## Vitis vinifera VIT_08s0007g07530 – NADPH-dependent aldehyde reductase-like protein, chloroplastic

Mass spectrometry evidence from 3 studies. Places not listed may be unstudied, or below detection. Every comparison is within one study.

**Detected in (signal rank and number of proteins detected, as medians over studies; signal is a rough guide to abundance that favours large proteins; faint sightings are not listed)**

young leaf (Vitis vinifera with Grapevine red blotch virus)	no. 580 of 2400 (1 study)
young leaf	no. 590 of 2400 (1 study)
leaf petiole (Vitis vinifera with Grapevine red blotch virus)	no. 980 of 4000 (1 study)
berry skin (Vitis vinifera with Vitis berlandieri with Vitis riparia)	no. 500 of 1000 (1 study)
leaf	no. 880 of 2900 (1 study)
leaf (Vitis vinifera with Grapevine red blotch virus)	no. 940 of 3000 (1 study)
berry skin (Vitis vinifera with Vitis labrusca)	no. 510 of 820 (1 study)
leaf petiole	no. 1200 of 3900 (1 study)
berry skin	no. 710 of 1000 (1 study)

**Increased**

berry mesocarp of Niagara Rosada grapevine; veraison vs pre-veraison: 1.8× (n=3)
berry mesocarp of Niagara Rosada grapevine; post-veraison vs pre-veraison: 1.6× (n=3)